Ras-related protein RABE1e (RABE1E) in Arabidopsis thaliana [Q9SF91]

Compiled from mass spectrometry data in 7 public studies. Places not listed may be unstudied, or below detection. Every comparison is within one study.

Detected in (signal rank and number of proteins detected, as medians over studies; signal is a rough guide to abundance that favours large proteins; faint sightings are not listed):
* embryo — no. 430 of 1900 (1 study)
* shoot — no. 1900 of 3400 (2 studies, 1800 to 2000)

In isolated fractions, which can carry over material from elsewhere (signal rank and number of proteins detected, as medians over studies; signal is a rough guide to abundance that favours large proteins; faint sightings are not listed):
* shoot, thylakoids — no. 640 of 2600 (1 study)

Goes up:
* 150 mM NaCl for 2 days vs untreated, in Col-0, in seedlings of Arabidopsis thaliana Col-0: 3.9-fold (n=3)

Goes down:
* 96 h white light vs 0 h (etiolated), in whole seedlings of Arabidopsis thaliana Col-0 grown 3 days in the dark: 1.9-fold (n=3)

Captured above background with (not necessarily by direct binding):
* BIN2-YFP-TurboID vs YFP-YFP-TurboID proximity labeling, in transgenic Arabidopsis thaliana seedlings expressing TurboID fusions, grown 16 days on 14N or 15N medium: 2.9-fold (n=2)